**Chlamydomonas reinhardtii C-type lectin domain-containing protein (CHLRE_03g155750v5)**

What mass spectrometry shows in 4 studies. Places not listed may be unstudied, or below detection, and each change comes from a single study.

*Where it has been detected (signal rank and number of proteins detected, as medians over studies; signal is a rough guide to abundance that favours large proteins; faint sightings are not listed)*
cultured cells	#1500 of 7100 (3 studies, 1400 to 1800)

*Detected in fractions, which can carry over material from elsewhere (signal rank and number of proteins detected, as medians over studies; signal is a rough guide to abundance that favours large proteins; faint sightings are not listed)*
cultured cells, extracellular vesicles	#200 of 1400 (1 study)

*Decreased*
raif1 mutant vs wild type [Chlamydomonas reinhardtii cells grown in TAP medium in the dark]: 2.8x (n=2)